Title: mfd – transcription-repair coupling factor, Enterococcus faecalis

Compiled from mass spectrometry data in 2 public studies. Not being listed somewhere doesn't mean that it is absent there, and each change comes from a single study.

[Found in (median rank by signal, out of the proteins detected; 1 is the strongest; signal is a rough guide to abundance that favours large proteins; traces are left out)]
* cultured cells  rank 340 of 1100 (2 studies, 91 to 600)

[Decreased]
* 4 h vs 1 h after dilution into fresh BHI, in Enterococcus faecalis OG1RF cultures in BHI broth: 2× (n=3)
* 6 h vs 1 h after dilution into fresh BHI, in Enterococcus faecalis OG1RF cultures in BHI broth: 3.1× (n=3)